## Sus scrofa AGFG2 ArfGAP with FG repeats 2

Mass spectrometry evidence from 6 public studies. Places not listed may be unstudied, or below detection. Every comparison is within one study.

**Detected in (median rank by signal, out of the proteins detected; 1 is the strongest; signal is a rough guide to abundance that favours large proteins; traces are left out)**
- lung: no. 2300 of 6100 (1 study)
- left atrium: no. 2200 of 5200 (1 study)
- left ventricle: no. 2200 of 5000 (1 study)
- right atrium: no. 2400 of 5200 (1 study)
- right ventricle: no. 2400 of 5000 (1 study)
- lung: no. 2800 of 4600 (1 study)
- liver: no. 3200 of 5600 (1 study)
- cerebral cortex: no. 3000 of 4600 (1 study)
- pituitary gland: no. 4200 of 6400 (1 study)